# Nuclear proteome of undifferentiated mouse embryonic stem cells [1-219 of 3074]

Nuclei were isolated from mouse embryonic stem cells by gentle detergent lysis and centrifugation. Proteins were then extracted from the nuclei with a high-salt buffer, digested, and quantified by isobaric tagging with extensive peptide fractionation. Working from nuclei rather than whole cells improves detection of scarce nuclear proteins such as transcription factors.

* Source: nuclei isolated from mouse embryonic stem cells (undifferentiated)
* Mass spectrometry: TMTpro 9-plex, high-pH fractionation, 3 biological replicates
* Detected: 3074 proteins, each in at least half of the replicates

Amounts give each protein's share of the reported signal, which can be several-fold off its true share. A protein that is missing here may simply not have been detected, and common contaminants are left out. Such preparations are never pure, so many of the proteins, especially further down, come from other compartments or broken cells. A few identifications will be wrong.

* Ncl, Nucleolin  2.2%
* Hnrnpa3, Heterogeneous nuclear ribonucleoprotein A3  1.3%
* H2ax, Histone H2AX  1.2%
* Npm1, Nucleophosmin  1.1%
* Trim28, Transcription intermediary factor 1-beta  0.98%
* Actg1, Actin, cytoplasmic 2  0.9%
* Lmnb1, Lamin-B1  0.87%
* H2az1, Histone H2A.Z  0.83%
* H1-3, Histone H1.3  0.82%
* Hnrnpa2b1, Heterogeneous nuclear ribonucleoproteins A2/B1  0.74%
* H4c1, Histone H4  0.71%
* Top2a, DNA topoisomerase 2-alpha  0.65%
* Hnrnpu, Heterogeneous nuclear ribonucleoprotein U  0.65%
* Hnrnpl, Heterogeneous nuclear ribonucleoprotein L  0.64%
* Hspa8, Heat shock cognate 71 kDa protein  0.62%
* Hnrnpa1, Heterogeneous nuclear ribonucleoprotein A1  0.6%
* Ddx5, Probable ATP-dependent RNA helicase DDX5  0.56%
* Ranbp2, E3 SUMO-protein ligase RanBP2  0.54%
* Hnrnpm, Heterogeneous nuclear ribonucleoprotein M  0.52%
* Hnrnpf, Heterogeneous nuclear ribonucleoprotein F  0.48%
* H2bc14, Histone H2B type 1-M  0.47%
* Tpr, Nucleoprotein TPR  0.45%
* Eef1a1, Elongation factor 1-alpha 1  0.44%
* Hnrnpab, Heterogeneous nuclear ribonucleoprotein A/B  0.44%
* Hnrnpk, Heterogeneous nuclear ribonucleoprotein K  0.44%
* Mki67, Proliferation marker protein Ki-67  0.44%
* Ddx21, Nucleolar RNA helicase 2  0.41%
* Rif1, Telomere-associated protein RIF1  0.4%
* Sptbn1, Spectrin beta chain, non-erythrocytic 1  0.4%
* Sptan1, Spectrin alpha chain, non-erythrocytic 1  0.4%
* Mybbp1a, Myb-binding protein 1A  0.39%
* Hmgb2, High mobility group protein B2  0.39%
* Smarca5, SWI/SNF-related matrix-associated actin-dependent regulator of chromatin subfamily A member 5  0.38%
* Smc1a, Structural maintenance of chromosomes protein 1A  0.37%
* Nolc1, Nucleolar and coiled-body phosphoprotein 1  0.36%
* Elavl1, ELAV-like protein 1  0.35%
* Ahnak, AHNAK nucleoprotein (desmoyokin)  0.34%
* Dhx9, DEAH box protein 9  0.34%
* Chd4, DNA helicase  0.32%
* Snu13, NHP2-like protein 1  0.32%
* Hnrnpc, Heterogeneous nuclear ribonucleoproteins C1/C2  0.31%
* Actn4, Alpha-actinin-4  0.31%
* Pdcd11, Protein RRP5 homolog  0.31%
* Ptbp1, Polypyrimidine tract-binding protein 1  0.31%
* Nup153, Nuclear pore complex protein Nup153  0.3%
* Smc3, Structural maintenance of chromosomes protein 3  0.3%
* Igf2bp1, Insulin-like growth factor 2 mRNA-binding protein 1  0.29%
* Hnrnpa0, Heterogeneous nuclear ribonucleoprotein A0  0.29%
* Syncrip, Heterogeneous nuclear ribonucleoprotein Q  0.28%
* Plec, Plectin  0.27%
* Sarnp, SAP domain-containing ribonucleoprotein  0.27%
* Ssb, Lupus La protein homolog  0.27%
* Matr3, Matrin-3  0.26%
* Tardbp, TAR DNA-binding protein 43  0.26%
* Baz1b, Tyrosine-protein kinase BAZ1B  0.26%
* Smarcc1, SWI/SNF complex subunit SMARCC1  0.26%
* Hnrnpd, Heterogeneous nuclear ribonucleoprotein D0  0.26%
* Psip1, PC4 and SFRS1-interacting protein  0.25%
* Nsun2, RNA cytosine C(5)-methyltransferase NSUN2  0.25%
* Ppia, Peptidyl-prolyl cis-trans isomerase A  0.25%
* L1td1, LINE-1 type transposase domain-containing protein 1  0.25%
* Safb, Scaffold attachment factor B1  0.24%
* Srsf1, Serine/arginine-rich splicing factor 1  0.24%
* Rbmxl1, RNA binding motif protein, X-linked-like-1  0.24%
* Parp1, Poly [ADP-ribose] polymerase  0.23%
* Eftud2, 116 kDa U5 small nuclear ribonucleoprotein component  0.23%
* Dnttip2, Deoxynucleotidyltransferase terminal-interacting protein 2  0.23%
* Hspd1, 60 kDa heat shock protein, mitochondrial  0.22%
* Snrnp200, U5 small nuclear ribonucleoprotein 200 kDa helicase  0.22%
* Sf3b1, Splicing factor 3B subunit 1  0.22%
* Tpx2, Targeting protein for Xklp2  0.21%
* Myh9, Myosin-9  0.21%
* Hnrnpul2, Heterogeneous nuclear ribonucleoprotein U-like protein 2  0.21%
* Cfl1, Cofilin-1  0.21%
* Hsp90aa1, Heat shock protein HSP 90-alpha  0.21%
* Dek, Protein DEK  0.21%
* H1-5, Histone H1.5  0.21%
* Ilf3, Interleukin enhancer-binding factor 3  0.2%
* Pabpc1, Polyadenylate-binding protein 1  0.2%
* Cct6a, T-complex protein 1 subunit zeta  0.2%
* Esf1, ESF1 homolog  0.2%
* Nop14, Nucleolar protein 14  0.2%
* Hnrnph1, Heterogeneous nuclear ribonucleoprotein H  0.2%
* Nup98, Nuclear pore complex protein Nup98-Nup96  0.2%
* Ruvbl1, RuvB-like 1  0.19%
* Ddx27, Probable ATP-dependent RNA helicase DDX27  0.19%
* Rsl1d1, Ribosomal L1 domain-containing protein 1  0.19%
* Tmpo, Lamina-associated polypeptide 2, isoforms alpha/zeta  0.19%
* Brd4, Bromodomain-containing protein 4  0.19%
* Prpf40a, Pre-mRNA-processing factor 40 homolog A  0.18%
* Numa1, Nuclear mitotic apparatus protein 1  0.18%
* Sfpq, Splicing factor, proline- and glutamine-rich  0.18%
* Sall4, Sal-like protein 4  0.18%
* Nsd1, Histone-lysine N-methyltransferase, H3 lysine-36-specific  0.18%
* Lmnb2, Lamin-B2  0.18%
* Znf462, Zinc finger protein 462  0.18%
* Nvl, Nuclear valosin-containing protein-like  0.18%
* Usp48, Ubiquitin carboxyl-terminal hydrolase 48  0.18%
* Rps17, Small ribosomal subunit protein eS17  0.17%
* Tet1, Methylcytosine dioxygenase TET1  0.17%
* Cct2, T-complex protein 1 subunit beta  0.17%
* Wdr75, WD repeat-containing protein 75  0.17%
* Cbx1, Chromobox protein homolog 1  0.17%
* Tcof1, Treacle protein  0.17%
* Sltm, SAFB-like transcription modulator  0.17%
* Tcerg1, Transcription elongation regulator 1  0.17%
* Sf3b2, Splicing factor 3B subunit 2  0.17%
* Pum3, Pumilio homolog 3  0.17%
* Rps12, 40S ribosomal protein S12  0.17%
* Rangap1, Ran GTPase-activating protein 1  0.17%
* Ccar1, Cell division cycle and apoptosis regulator protein 1  0.17%
* Ssrp1, FACT complex subunit SSRP1  0.17%
* Dync1h1, Cytoplasmic dynein 1 heavy chain 1  0.17%
* Nop58, Nucleolar protein 58  0.16%
* Dnmt1, DNA (cytosine-5)-methyltransferase 1  0.16%
* Rrs1, Ribosome biogenesis regulatory protein homolog  0.16%
* Top1, DNA topoisomerase 1  0.16%
* Pnn, Pinin  0.16%
* Zfr, Zinc finger RNA-binding protein  0.16%
* Heatr1, HEAT repeat-containing protein 1  0.16%
* Smarca4, Transcription activator BRG1  0.16%
* Hnrnpdl, Heterogeneous nuclear ribonucleoprotein D-like  0.16%
* Acin1, Apoptotic chromatin condensation inducer in the nucleus  0.15%
* Flna, Filamin, alpha  0.15%
* Rbbp4, Histone-binding protein RBBP4  0.15%
* Mga, MAX gene-associated protein  0.15%
* Eef1b, Elongation factor 1-beta  0.15%
* Cald1, Caldesmon 1  0.15%
* Myl6, Myosin light polypeptide 6  0.15%
* Hsp90ab1, Heat shock protein HSP 90-beta  0.15%
* Rps3a, Small ribosomal subunit protein eS1  0.15%
* Prpf8, Pre-mRNA-processing-splicing factor 8  0.14%
* Khsrp, Far upstream element-binding protein 2  0.14%
* Gtf2i, General transcription factor II-I  0.14%
* Rpl4, Large ribosomal subunit protein uL4  0.14%
* Champ1, Chromosome alignment-maintaining phosphoprotein 1  0.14%
* Ddx18, ATP-dependent RNA helicase DDX18  0.14%
* Supt16, FACT complex subunit  0.14%
* Vim, Vimentin  0.14%
* Kpna2, Importin subunit alpha-1  0.14%
* Hcfc1, Host cell factor 1  0.14%
* Snrnp70, U1 small nuclear ribonucleoprotein 70 kDa  0.14%
* Pcbp1, Poly(rC)-binding protein 1  0.14%
* Bclaf1, Bcl-2-associated transcription factor 1  0.14%
* Adnp, Activity-dependent neuroprotector homeobox protein  0.14%
* Flnb, Filamin-B  0.14%
* Pds5a, Sister chromatid cohesion protein PDS5 homolog A  0.14%
* Rbm25, RNA-binding protein 25  0.14%
* Fus, RNA-binding protein FUS  0.14%
* Nono, Non-POU domain-containing octamer-binding protein  0.14%
* Lima1, LIM domain and actin-binding protein 1  0.14%
* Ftsj3, pre-rRNA 2'-O-ribose RNA methyltransferase FTSJ3  0.14%
* Rpl11, Large ribosomal subunit protein uL5  0.13%
* Ddx39a, ATP-dependent RNA helicase DDX39A  0.13%
* Hdac1, Histone deacetylase 1  0.13%
* Nol8, Nucleolar protein 8  0.13%
* Mdn1, Midasin  0.13%
* Wdr3, WD repeat-containing protein 3  0.13%
* Ubtf, Nucleolar transcription factor 1  0.13%
* Fubp1, Far upstream element-binding protein 1  0.13%
* Ahctf1, Protein ELYS  0.13%
* Utp14a, U3 small nucleolar RNA-associated protein 14 homolog A  0.13%
* Pcbp2, Poly(rC)-binding protein 2  0.13%
* Cct8, T-complex protein 1 subunit theta  0.13%
* Hmgn5, High mobility group nucleosome-binding domain-containing protein 5  0.13%
* Uhrf1, E3 ubiquitin-protein ligase UHRF1  0.13%
* Utp3, Something about silencing protein 10  0.13%
* Farsa, Phenylalanine--tRNA ligase alpha subunit  0.13%
* Atrx, Transcriptional regulator ATRX  0.13%
* Kif20b, Kinesin-like protein KIF20B  0.13%
* Rad21, Double-strand-break repair protein rad21 homolog  0.13%
* Gm3839, Glyceraldehyde-3-phosphate dehydrogenase  0.13%
* Nup50, Nuclear pore complex protein Nup50  0.13%
* Pbrm1, Protein polybromo-1  0.13%
* Exosc10, Exosome complex component 10  0.13%
* Tpm1, Tropomyosin alpha-1 chain  0.13%
* Kif4, Chromosome-associated kinesin KIF4  0.13%
* Gatad2a, Transcriptional repressor p66 alpha  0.13%
* Cul4b, Cullin-4B  0.12%
* Rpl3, Large ribosomal subunit protein uL3  0.12%
* Pabpn1, Polyadenylate-binding protein 2  0.12%
* U2af2, Splicing factor U2AF 65 kDa subunit  0.12%
* Sf3b3, Splicing factor 3B subunit 3  0.12%
* Hdgf, Hepatoma-derived growth factor  0.12%
* Hist1h2af, Histone H2A type 1-F  0.12%
* Nop2, Probable 28S rRNA (cytosine-C(5))-methyltransferase  0.12%
* Snrpd2, Small nuclear ribonucleoprotein Sm D2  0.12%
* Dnajc8, DnaJ homolog subfamily C member 8  0.12%
* Thrap3, Thyroid hormone receptor-associated protein 3  0.12%
* Ruvbl2, RuvB-like 2  0.12%
* Jarid2, Protein Jumonji  0.12%
* Myef2, Myelin expression factor 2  0.12%
* Hspa9, Stress-70 protein, mitochondrial  0.12%
* Bptf, Bromodomain PHD finger transcription factor  0.12%
* Rad50, DNA repair protein RAD50  0.12%
* Coro1c, Coronin-1C  0.12%
* Nup214, Nuclear pore complex protein Nup214  0.12%
* Supt6h, Transcription elongation factor SPT6  0.11%
* Sall1, Sal-like protein 1  0.11%
* Cct4, T-complex protein 1 subunit delta  0.11%
* Rps11, Small ribosomal subunit protein uS17  0.11%
* Arid1a, AT-rich interactive domain-containing protein 1A  0.11%
* Pdap1, 28 kDa heat- and acid-stable phosphoprotein  0.11%
* Dcaf13, DDB1- and CUL4-associated factor 13  0.11%
* Tuba1c, Tubulin alpha-1C chain  0.11%
* Rps18, Small ribosomal subunit protein uS13  0.11%
* Srsf2, Serine/arginine-rich splicing factor 2  0.11%
* Mphosph10, U3 small nucleolar ribonucleoprotein protein MPP10  0.11%
* Nup88, Nuclear pore complex protein Nup88  0.11%
* Cdc5l, Cell division cycle 5-like protein  0.11%
* Cct5, T-complex protein 1 subunit epsilon  0.11%
* Fubp3, Far upstream element (FUSE)-binding protein 3  0.11%
* Ctnnbl1, Beta-catenin-like protein 1  0.11%
* Mbd3, Methyl-CpG-binding domain protein 3  0.11%
* Rplp1, Large ribosomal subunit protein P1  0.11%
* H1-2, Histone H1.2  0.11%
* Nop56, Nucleolar protein 56  0.11%
* Phf3, PHD finger protein 3  0.11%
* Kpnb1, Importin subunit beta-1  0.11%

Nucleolar proteins (nucleolin, nucleophosmin, DDX21), hnRNPs, histones and nuclear-pore components (RanBP2, TPR, Nup153) lead the list, as expected for a nuclear preparation. Proliferation proteins such as topoisomerase 2-alpha and Ki-67 rank high, in keeping with rapidly dividing stem cells. Actin, HSC70, elongation factor 1-alpha, spectrins and plectin show that the crude nuclear preparation retains some cytoplasmic and cytoskeletal material. Values are each protein's share of the total signal in the sample, not absolute amounts.